## MAN1B1 alpha-1,2-Mannosidase in Chlorocebus sabaeus [A0A0D9RV84]

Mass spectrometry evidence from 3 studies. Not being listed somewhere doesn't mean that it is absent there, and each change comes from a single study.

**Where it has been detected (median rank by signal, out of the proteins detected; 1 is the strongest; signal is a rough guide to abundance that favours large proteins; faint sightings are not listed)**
- Vero E6 cells (Chlorocebus sabaeus with Severe acute respiratory syndrome coronavirus 2)  no. 3600 of 5300 (2 studies, 2900 to 4300)
- Vero E6 cells  no. 4200 of 6100 (1 study)
- COS-7 cells  no. 5200 of 7900 (1 study)